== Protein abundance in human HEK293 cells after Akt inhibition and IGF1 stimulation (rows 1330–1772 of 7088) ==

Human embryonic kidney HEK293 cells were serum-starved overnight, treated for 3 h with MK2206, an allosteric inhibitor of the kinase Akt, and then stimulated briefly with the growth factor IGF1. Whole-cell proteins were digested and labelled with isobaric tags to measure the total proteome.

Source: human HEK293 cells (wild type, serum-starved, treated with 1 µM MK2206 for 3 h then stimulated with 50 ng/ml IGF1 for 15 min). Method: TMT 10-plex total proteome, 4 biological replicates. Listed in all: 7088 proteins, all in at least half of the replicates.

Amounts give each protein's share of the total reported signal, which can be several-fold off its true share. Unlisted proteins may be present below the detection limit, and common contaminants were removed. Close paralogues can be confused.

Symbol,Name,Share (ppm)
ZC3H14,Zinc finger CCCH domain-containing protein 14,210
PCID2,PCI domain-containing protein 2,210
CCDC47,PAT complex subunit CCDC47,210
SUPV3L1,"ATP-dependent RNA helicase SUPV3L1, mitochondrial",210
RAB8A,Ras-related protein Rab-8A,210
VPS13C,Intermembrane lipid transfer protein VPS13C,210
NELFE,Negative elongation factor E,210
NUDT21,Cleavage and polyadenylation specificity factor subunit 5,210
GFPT1,Glutamine--fructose-6-phosphate aminotransferase [isomerizing] 1,210
PPP4R3A,Serine/threonine-protein phosphatase 4 regulatory subunit 3A,210
DCAF13,DDB1- and CUL4-associated factor 13,210
PRIM2,DNA primase large subunit,210
LMAN2,Vesicular integral-membrane protein VIP36,210
NIT2,Omega-amidase NIT2,210
GNL1,Guanine nucleotide-binding protein-like 1,210
LANCL1,Glutathione S-transferase LANCL1,210
SDAD1,Protein SDA1 homolog,210
EEF1E1,Eukaryotic translation elongation factor 1 epsilon-1,210
FLOT2,Flotillin-2,210
USP48,Ubiquitin carboxyl-terminal hydrolase 48,210
TUBGCP3,Gamma-tubulin complex component 3,210
NOL6,Nucleolar protein 6,210
WDR46,WD repeat-containing protein 46,210
FDXR,"NADPH:adrenodoxin oxidoreductase, mitochondrial",210
RPS21,Small ribosomal subunit protein eS21,210
MACROH2A2,Core histone macro-H2A.2,210
FAM50A,Protein FAM50A,200
ZNF622,Cytoplasmic 60S subunit biogenesis factor ZNF622,200
MANF,Mesencephalic astrocyte-derived neurotrophic factor,200
GPKOW,G-patch domain and KOW motifs-containing protein,200
CROCC,Rootletin,200
AK1,Adenylate kinase isoenzyme 1,200
PSMB1,Proteasome subunit beta type-1,200
LASP1,LIM and SH3 domain protein 1,200
GEMIN4,Gem-associated protein 4,200
THOC5,THO complex subunit 5,200
SNX27,Sorting nexin-27,200
ANK3,Ankyrin-3,200
IKBIP,Inhibitor of nuclear factor kappa-B kinase-interacting protein,200
PSME3,Proteasome activator complex subunit 3,200
DAP3,Small ribosomal subunit protein mS29,200
ZNF326,DBIRD complex subunit ZNF326,200
INPPL1,"Phosphatidylinositol 3,4,5-trisphosphate 5-phosphatase 2",200
P3H1,Prolyl 3-hydroxylase 1,200
APRT,Adenine phosphoribosyltransferase,200
PPP6R3,Serine/threonine-protein phosphatase 6 regulatory subunit 3,200
GPD1L,Glycerol-3-phosphate dehydrogenase 1-like protein,200
CIRBP,Cold-inducible RNA-binding protein,200
ZMPSTE24,CAAX prenyl protease 1 homolog,200
GPHN,Gephyrin,200
NSRP1,Nuclear speckle splicing regulatory protein 1,200
APPL1,DCC-interacting protein 13-alpha,200
ARMC6,Armadillo repeat-containing protein 6,200
THUMPD1,THUMP domain-containing protein 1,200
VIRMA,Protein virilizer homolog,200
BAG2,BAG family molecular chaperone regulator 2,200
CLINT1,Clathrin interactor 1,200
NUP188,Nucleoporin NUP188,200
CC2D1A,Coiled-coil and C2 domain-containing protein 1A,200
ISYNA1,Inositol-3-phosphate synthase 1,200
SAMM50,Sorting and assembly machinery component 50 homolog,200
UPF2,Regulator of nonsense transcripts 2,200
FAM98B,Protein FAM98B,200
PSME4,Proteasome activator complex subunit 4,200
MFAP1,Microfibrillar-associated protein 1,200
PPA2,"Inorganic pyrophosphatase 2, mitochondrial",200
TXNDC12,Thioredoxin domain-containing protein 12,200
SMPD4,Sphingomyelin phosphodiesterase 4,200
TRMT1L,tRNA (guanine(27)-N(2))-dimethyltransferase,200
SCYL1,N-terminal kinase-like protein,200
SMC6,Structural maintenance of chromosomes protein 6,200
TPT1,Translationally-controlled tumor protein,200
NDUFS3,"NADH dehydrogenase [ubiquinone] iron-sulfur protein 3, mitochondrial",200
TUBGCP2,Gamma-tubulin complex component 2,200
PI4KA,Phosphatidylinositol 4-kinase alpha,200
EIF2B5,Translation initiation factor eIF2B subunit epsilon,200
PTCD3,Small ribosomal subunit protein mS39,200
PRDX4,Peroxiredoxin-4,200
PPP2CB,Serine/threonine-protein phosphatase 2A catalytic subunit beta isoform,200
KIF23,Kinesin-like protein KIF23,200
ZC3H18,Zinc finger CCCH domain-containing protein 18,200
VPS45,Vacuolar protein sorting-associated protein 45,200
CHMP4B,Charged multivesicular body protein 4b,200
COPS3,COP9 signalosome complex subunit 3,200
CSTF2T,Cleavage stimulation factor subunit 2 tau variant,200
CTPS2,CTP synthase 2,200
RAB10,Ras-related protein Rab-10,200
MAT2B,Methionine adenosyltransferase 2 subunit beta,200
GTF2F2,General transcription factor IIF subunit 2,200
ALDH1B1,"Aldehyde dehydrogenase X, mitochondrial",200
U2AF1,Splicing factor U2AF 35 kDa subunit,200
LMAN1,Protein ERGIC-53,200
UCHL5,Ubiquitin carboxyl-terminal hydrolase isozyme L5,200
NUP50,Nuclear pore complex protein Nup50,200
MRPS22,Small ribosomal subunit protein mS22,200
EPS15L1,Epidermal growth factor receptor substrate 15-like 1,200
ADRM1,Proteasomal ubiquitin receptor ADRM1,200
THYN1,Thymocyte nuclear protein 1,200
RPS28,Small ribosomal subunit protein eS28,200
WASHC5,WASH complex subunit 5,200
NCOR1,Nuclear receptor corepressor 1,200
HGS,Hepatocyte growth factor-regulated tyrosine kinase substrate,200
SMARCE1,SWI/SNF-related matrix-associated actin-dependent regulator of chromatin subfamily E member 1,200
BCCIP,BRCA2 and CDKN1A-interacting protein,200
PPIL4,Peptidyl-prolyl cis-trans isomerase-like 4,200
FIP1L1,Pre-mRNA 3'-end-processing factor FIP1,200
RFC3,Replication factor C subunit 3,200
NIPSNAP2,Protein NipSnap homolog 2,200
CDC23,Cell division cycle protein 23 homolog,200
UBE2V2,Ubiquitin-conjugating enzyme E2 variant 2,190
CPSF7,Cleavage and polyadenylation specificity factor subunit 7,190
DSG2,Desmoglein-2,190
CAPN1,Calpain-1 catalytic subunit,190
PUM3,Pumilio homolog 3,190
CUX1,Homeobox protein cut-like 1,190
GRPEL1,"GrpE protein homolog 1, mitochondrial",190
SFXN1,Sideroflexin-1,190
COPG2,Coatomer subunit gamma-2,190
USP47,Ubiquitin carboxyl-terminal hydrolase 47,190
ANAPC7,Anaphase-promoting complex subunit 7,190
STK24,Serine/threonine-protein kinase 24,190
SEC61A1/SEC61A2,Protein transport protein Sec61 subunit alpha isoform 1,190
TXNRD1,"Thioredoxin reductase 1, cytoplasmic",190
TRIM33,E3 ubiquitin-protein ligase TRIM33,190
PCF11,Pre-mRNA cleavage complex 2 protein Pcf11,190
SRSF10,Serine/arginine-rich splicing factor 10,190
CCDC86,Coiled-coil domain-containing protein 86,190
HMOX2,Heme oxygenase 2,190
MRPS15,Small ribosomal subunit protein uS15m,190
TSFM,"Elongation factor Ts, mitochondrial",190
ZMYM2,Zinc finger MYM-type protein 2,190
SNX3,Sorting nexin-3,190
UQCRFS1/UQCRFS1P1,"Cytochrome b-c1 complex subunit Rieske, mitochondrial",190
NOL10,Nucleolar protein 10,190
MLEC,Malectin,190
ETFDH,"Electron transfer flavoprotein-ubiquinone oxidoreductase, mitochondrial",190
ACAD11,Acyl-CoA dehydrogenase family member 11,190
CGN,Cingulin,190
USP10,Ubiquitin carboxyl-terminal hydrolase 10,190
RNF214,RING finger protein 214,190
TOMM34,Mitochondrial import receptor subunit TOM34,190
HMGA1,High mobility group protein HMG-I/HMG-Y,190
CTSD,Cathepsin D,190
RUFY1,RUN and FYVE domain-containing protein 1,190
UBA3,NEDD8-activating enzyme E1 catalytic subunit,190
XRCC1,DNA repair protein XRCC1,190
GNAS,Guanine nucleotide-binding protein G(s) subunit alpha isoforms short,190
TTF2,Transcription termination factor 2,190
CARM1,Histone-arginine methyltransferase CARM1,190
CDC42BPB,Serine/threonine-protein kinase MRCK beta,190
HEXB,Beta-hexosaminidase subunit beta,190
PSMB2,Proteasome subunit beta type-2,190
TARDBP,TAR DNA-binding protein 43,190
PSMB6,Proteasome subunit beta type-6,190
LARS2,"Leucine--tRNA ligase, mitochondrial",190
EHD4,EH domain-containing protein 4,190
SWAP70,Switch-associated protein 70,190
WDR5,WD repeat-containing protein 5,190
EXOC1,Exocyst complex component 1,190
ADD1,Alpha-adducin,190
ORC3,Origin recognition complex subunit 3,190
PPP1R7,Protein phosphatase 1 regulatory subunit 7,190
SNRPG/SNRPGP15,Small nuclear ribonucleoprotein G,190
ALDH5A1,"Succinate-semialdehyde dehydrogenase, mitochondrial",190
TBL2,Transducin beta-like protein 2,190
LTN1,E3 ubiquitin-protein ligase listerin,190
STAMBP,STAM-binding protein,190
CCDC6,Coiled-coil domain-containing protein 6,190
AP1M1,AP-1 complex subunit mu-1,190
STRBP,Spermatid perinuclear RNA-binding protein,190
DNAJA2,DnaJ homolog subfamily A member 2,190
MARCKS,Myristoylated alanine-rich C-kinase substrate,190
FAM136A,Protein FAM136A,190
PTPN1,Tyrosine-protein phosphatase non-receptor type 1,190
MAPK1,Mitogen-activated protein kinase 1,190
ITSN1,Intersectin-1,190
MSH3,DNA mismatch repair protein Msh3,190
RPS17,Small ribosomal subunit protein eS17,190
AIP,AH receptor-interacting protein,190
CDC42,Cell division control protein 42 homolog,190
SRPK1,SRSF protein kinase 1,190
SORD,Sorbitol dehydrogenase,190
SMS,Spermine synthase,190
COA7,Cytochrome c oxidase assembly factor 7,190
CENPV,Centromere protein V,190
PARN,Poly(A)-specific ribonuclease PARN,190
HINT1,Adenosine 5'-monophosphoramidase HINT1,190
TMEM214,Transmembrane protein 214,190
BAG6,Large proline-rich protein BAG6,190
ADK,Adenosine kinase,190
DHX38,Pre-mRNA-splicing factor ATP-dependent RNA helicase PRP16,190
P4HA1,Prolyl 4-hydroxylase subunit alpha-1,190
RBM34,RNA-binding protein 34,190
PPP2R2A,Serine/threonine-protein phosphatase 2A 55 kDa regulatory subunit B alpha isoform,190
SRPRA,Signal recognition particle receptor subunit alpha,190
UTP18,U3 small nucleolar RNA-associated protein 18 homolog,190
ABCC4,ATP-binding cassette sub-family C member 4,190
SRM,Spermidine synthase,190
JPT2,Jupiter microtubule associated homolog 2,190
GAR1,H/ACA ribonucleoprotein complex subunit 1,190
DHFR,Dihydrofolate reductase,190
GTF3C3,General transcription factor 3C polypeptide 3,190
CCDC88A,Girdin,190
SFSWAP,"Splicing factor, suppressor of white-apricot homolog",190
GNB1,Guanine nucleotide-binding protein G(I)/G(S)/G(T) subunit beta-1,180
UTP4,U3 small nucleolar RNA-associated protein 4 homolog,180
NSD1,"Histone-lysine N-methyltransferase, H3 lysine-36 specific",180
PPFIA1,Liprin-alpha-1,180
GTF3C5,General transcription factor 3C polypeptide 5,180
RBM19,Probable RNA-binding protein 19,180
DPYSL2,Dihydropyrimidinase-related protein 2,180
ERH,Enhancer of rudimentary homolog,180
MTPAP,"Poly(A) RNA polymerase, mitochondrial",180
CAPZA1,F-actin-capping protein subunit alpha-1,180
OTUB1,Ubiquitin thioesterase OTUB1,180
CLASP1,CLIP-associating protein 1,180
MPST,3-mercaptopyruvate sulfurtransferase,180
SASS6,Spindle assembly abnormal protein 6 homolog,180
CHTOP,Chromatin target of PRMT1 protein,180
EIF3J,Eukaryotic translation initiation factor 3 subunit J,180
QTRT2,Queuine tRNA-ribosyltransferase accessory subunit 2,180
MAD2L1,Mitotic spindle assembly checkpoint protein MAD2A,180
SF3A2,Splicing factor 3A subunit 2,180
DSTN,Destrin,180
PDE12,"2',5'-phosphodiesterase 12",180
DDX20,Probable ATP-dependent RNA helicase DDX20,180
DICER1,Endoribonuclease Dicer,180
WDR18,WD repeat-containing protein 18,180
TSNAX,Translin-associated protein X,180
KIFBP,KIF-binding protein,180
URB1,Nucleolar pre-ribosomal-associated protein 1,180
AP1G1,AP-1 complex subunit gamma-1,180
IPO8,Importin-8,180
KIF22,Kinesin-like protein KIF22,180
CUL4A,Cullin-4A,180
SNRNP40,U5 small nuclear ribonucleoprotein 40 kDa protein,180
GRB2,Growth factor receptor-bound protein 2,180
NUFIP2,FMR1-interacting protein NUFIP2,180
ANK2,Ankyrin-2,180
TOMM40,Mitochondrial import receptor subunit TOM40 homolog,180
NDUFA9,"NADH dehydrogenase [ubiquinone] 1 alpha subcomplex subunit 9, mitochondrial",180
H1-0,Histone H1.0,180
LZTFL1,Leucine zipper transcription factor-like protein 1,180
CDK12,Cyclin-dependent kinase 12,180
UTP25,U3 small nucleolar RNA-associated protein 25 homolog,180
TMOD3,Tropomodulin-3,180
TUT4,Terminal uridylyltransferase 4,180
NUP85,Nuclear pore complex protein Nup85,180
DBNL,Drebrin-like protein,180
NLN,"Neurolysin, mitochondrial",180
NBN,Nibrin,180
COIL,Coilin,180
MORC2,ATPase MORC2,180
FLOT1,Flotillin-1,180
REPS1,RalBP1-associated Eps domain-containing protein 1,180
CHD8,Chromodomain-helicase-DNA-binding protein 8,180
PFDN2,Prefoldin subunit 2,180
RBBP5,Retinoblastoma-binding protein 5,180
RPL37A,Large ribosomal subunit protein eL43,180
MIPEP,Mitochondrial intermediate peptidase,180
AKAP13,A-kinase anchor protein 13,180
HEXA,Beta-hexosaminidase subunit alpha,180
MRPL45,Large ribosomal subunit protein mL45,180
ALDH16A1,Aldehyde dehydrogenase family 16 member A1,180
CNDP2,Cytosolic non-specific dipeptidase,180
PDLIM5,PDZ and LIM domain protein 5,180
CSNK2A2,Casein kinase II subunit alpha',180
TBCD,Tubulin-specific chaperone D,180
ATP13A1,Endoplasmic reticulum transmembrane helix translocase,180
PTPN23,Tyrosine-protein phosphatase non-receptor type 23,180
CREBBP,CREB-binding protein,180
WDR82,WD repeat-containing protein 82,180
BUD31,Protein BUD31 homolog,180
TFIP11,Tuftelin-interacting protein 11,180
UTP11,Probable U3 small nucleolar RNA-associated protein 11,180
CHAF1B,Chromatin assembly factor 1 subunit B,180
NDUFS7,"NADH dehydrogenase [ubiquinone] iron-sulfur protein 7, mitochondrial",180
BAIAP2L1,BAR/IMD domain-containing adapter protein 2-like 1,180
YKT6,Synaptobrevin homolog YKT6,180
ITPR3,"Inositol 1,4,5-trisphosphate-gated calcium channel ITPR3",180
NAE1,NEDD8-activating enzyme E1 regulatory subunit,180
RAB35,Ras-related protein Rab-35,180
FYN,Tyrosine-protein kinase Fyn,180
HK2,Hexokinase-2,180
PCK2,"Phosphoenolpyruvate carboxykinase [GTP], mitochondrial",180
ZNF512B,Zinc finger protein 512B,180
MESD,LRP chaperone MESD,180
RPF2,Ribosome production factor 2 homolog,180
GTF2F1,General transcription factor IIF subunit 1,180
HACD3,Very-long-chain (3R)-3-hydroxyacyl-CoA dehydratase 3,180
CDC40,Pre-mRNA-processing factor 17,180
RBM27,RNA-binding protein 27,180
NADK2,"NAD kinase 2, mitochondrial",180
CDV3,Protein CDV3 homolog,180
PGAM5,"Serine/threonine-protein phosphatase PGAM5, mitochondrial",180
DIMT1,Dimethyladenosine transferase,180
MRPS5,Small ribosomal subunit protein uS5m,180
YWHAB,14-3-3 protein beta/alpha,180
RAVER1,Ribonucleoprotein PTB-binding 1,180
RPL22,Large ribosomal subunit protein eL22,180
PRIM1,DNA primase small subunit,180
PBDC1,Protein PBDC1,180
ABCB7,"Iron-sulfur clusters transporter ABCB7, mitochondrial",180
ACADVL,"Very long-chain specific acyl-CoA dehydrogenase, mitochondrial",180
NIF3L1,NIF3-like protein 1,180
WDR11,WD repeat-containing protein 11,180
NOL7,U3 small nucleolar RNA-associated protein NOL7,180
GBA1,Lysosomal acid glucosylceramidase,180
ACSL1,Long-chain-fatty-acid--CoA ligase 1,180
SERPINH1,Serpin H1,180
CWC15,Spliceosome-associated protein CWC15 homolog,170
CDK5RAP3,CDK5 regulatory subunit-associated protein 3,170
AASS,"Alpha-aminoadipic semialdehyde synthase, mitochondrial",170
HSPBP1,Hsp70-binding protein 1,170
BSG,Basigin,170
MRPL39,Large ribosomal subunit protein mL39,170
YBX1,Y-box-binding protein 1,170
ACAT2,"Acetyl-CoA acetyltransferase, cytosolic",170
USP15,Ubiquitin carboxyl-terminal hydrolase 15,170
KIF15,Kinesin-like protein KIF15,170
CKMT1A,"Creatine kinase U-type, mitochondrial",170
UBXN7,UBX domain-containing protein 7,170
ARFGEF2,Brefeldin A-inhibited guanine nucleotide-exchange protein 2,170
GBF1,Golgi-specific brefeldin A-resistance guanine nucleotide exchange factor 1,170
ARHGDIA,Rho GDP-dissociation inhibitor 1,170
UQCRB,Cytochrome b-c1 complex subunit 7,170
TMEM43,Transmembrane protein 43,170
ANAPC1,Anaphase-promoting complex subunit 1,170
CLPB,Mitochondrial disaggregase,170
EIF2B3,Translation initiation factor eIF2B subunit gamma,170
CISD2,CDGSH iron-sulfur domain-containing protein 2,170
NHLRC2,NHL repeat-containing protein 2,170
WASHC2A,WASH complex subunit 2A,170
CDC16,Cell division cycle protein 16 homolog,170
COX6B1,Cytochrome c oxidase subunit 6B1,170
HDAC2,Histone deacetylase 2,170
CWC22,Pre-mRNA-splicing factor CWC22 homolog,170
ACOT1/ACOT2,Acyl-coenzyme A thioesterase 1,170
SLC4A1AP,Kanadaptin,170
SLC3A2,Amino acid transporter heavy chain SLC3A2,170
RPS23,Small ribosomal subunit protein uS12,170
PDXDC1,Pyridoxal-dependent decarboxylase domain-containing protein 1,170
NVL,Nuclear valosin-containing protein-like,170
RPS29,Small ribosomal subunit protein uS14,170
HNRNPLL,Heterogeneous nuclear ribonucleoprotein L-like,170
METAP1,Methionine aminopeptidase 1,170
PSME2,Proteasome activator complex subunit 2,170
MBD3,Methyl-CpG-binding domain protein 3,170
SKIC2,Superkiller complex protein 2,170
LEMD3,Inner nuclear membrane protein Man1,170
LUC7L,Putative RNA-binding protein Luc7-like 1,170
IDH2,"Isocitrate dehydrogenase [NADP], mitochondrial",170
PTGFRN,Prostaglandin F2 receptor negative regulator,170
RPN2,Dolichyl-diphosphooligosaccharide--protein glycosyltransferase subunit 2,170
NOM1,Nucleolar MIF4G domain-containing protein 1,170
GPATCH4,G patch domain-containing protein 4,170
UBLCP1,Ubiquitin-like domain-containing CTD phosphatase 1,170
NT5DC1,5'-nucleotidase domain-containing protein 1,170
DAZAP1,DAZ-associated protein 1,170
COPS5,COP9 signalosome complex subunit 5,170
ADD2,Beta-adducin,170
GOLGA2,Golgin subfamily A member 2,170
DDX52,Probable ATP-dependent RNA helicase DDX52,170
IMPDH1,Inosine-5'-monophosphate dehydrogenase 1,170
TIMM50,Mitochondrial import inner membrane translocase subunit TIM50,170
POGLUT3,Protein O-glucosyltransferase 3,170
EMD,Emerin,170
PWP1,Periodic tryptophan protein 1 homolog,170
SLC16A1,Monocarboxylate transporter 1,170
NEDD8,Ubiquitin-like protein NEDD8,170
ANXA1,Annexin A1,170
LARP4B,La-related protein 4B,170
DMAP1,DNA methyltransferase 1-associated protein 1,170
MMS19,MMS19 nucleotide excision repair protein homolog,170
IQGAP2,Ras GTPase-activating-like protein IQGAP2,170
EPS15,Epidermal growth factor receptor substrate 15,170
ZNF768,Zinc finger protein 768,170
AKAP8,A-kinase anchor protein 8,170
EFHD2,EF-hand domain-containing protein D2,170
PTMA,Prothymosin alpha,170
WDR48,WD repeat-containing protein 48,170
PLOD1,"Procollagen-lysine,2-oxoglutarate 5-dioxygenase 1",170
MT1X,Metallothionein-1X,170
ATP6V1E1/ATP6V1E2,V-type proton ATPase subunit E 1,170
INTS13,Integrator complex subunit 13,170
SF3B6,Splicing factor 3B subunit 6,170
G3BP2,Ras GTPase-activating protein-binding protein 2,170
RAE1,mRNA export factor RAE1,170
BLVRA,Biliverdin reductase A,170
MRPL47,Large ribosomal subunit protein uL29m,170
RFX5,DNA-binding protein RFX5,170
PCYOX1,Prenylcysteine oxidase 1,170
SAR1A,Small COPII coat GTPase SAR1A,170
ELOB,Elongin-B,170
RBM3,RNA-binding protein 3,170
CASP3,Caspase-3,170
RRM2,Ribonucleoside-diphosphate reductase subunit M2,170
PPM1A,Protein phosphatase 1A,170
IVD,"Isovaleryl-CoA dehydrogenase, mitochondrial",160
CAMK2D,Calcium/calmodulin-dependent protein kinase type II subunit delta,160
OCRL,Inositol polyphosphate 5-phosphatase OCRL,160
SRSF5,Serine/arginine-rich splicing factor 5,160
PLIN3,Perilipin-3,160
MYL6,Myosin light polypeptide 6,160
GYS1,"Glycogen [starch] synthase, muscle",160
STRN,Striatin,160
EXOSC9,Exosome complex component RRP45,160
PAK1IP1,p21-activated protein kinase-interacting protein 1,160
MRPL1,Large ribosomal subunit protein uL1m,160
RABGGTA,Geranylgeranyl transferase type-2 subunit alpha,160
GATAD2A,Transcriptional repressor p66-alpha,160
NCAPD3,Condensin-2 complex subunit D3,160
PDHX,"Pyruvate dehydrogenase protein X component, mitochondrial",160
ACP1,Low molecular weight phosphotyrosine protein phosphatase,160
NDUFS2,"NADH dehydrogenase [ubiquinone] iron-sulfur protein 2, mitochondrial",160
MRI1,Methylthioribose-1-phosphate isomerase,160
PAF1,RNA polymerase II-associated factor 1 homolog,160
MRPL38,Large ribosomal subunit protein mL38,160
NIPSNAP1,Protein NipSnap homolog 1,160
EXOC8,Exocyst complex component 8,160
PELP1,"Proline-, glutamic acid- and leucine-rich protein 1",160
PTGES2,Prostaglandin E synthase 2,160
DDX49,Probable ATP-dependent RNA helicase DDX49,160
AASDHPPT,L-aminoadipate-semialdehyde dehydrogenase-phosphopantetheinyl transferase,160
TMA16,Translation machinery-associated protein 16,160
NSDHL,"Sterol-4-alpha-carboxylate 3-dehydrogenase, decarboxylating",160
NDUFV3,"NADH dehydrogenase [ubiquinone] flavoprotein 3, mitochondrial",160
GOLGA3,Golgin subfamily A member 3,160
EDC3,Enhancer of mRNA-decapping protein 3,160
DLG1,Disks large homolog 1,160
TECR,Very-long-chain enoyl-CoA reductase,160
NCBP2,Nuclear cap-binding protein subunit 2,160
STX7,Syntaxin-7,160
PHPT1,14 kDa phosphohistidine phosphatase,160
EIF4E,Eukaryotic translation initiation factor 4E,160
SMN1,Survival motor neuron protein,160
MICALL1,MICAL-like protein 1,160
YTHDF1,YTH domain-containing family protein 1,160
SEH1L,Nucleoporin SEH1,160
RANBP3,Ran-binding protein 3,160
TMX1,Thioredoxin-related transmembrane protein 1,160
PHF14,PHD finger protein 14,160
EXOC4,Exocyst complex component 4,160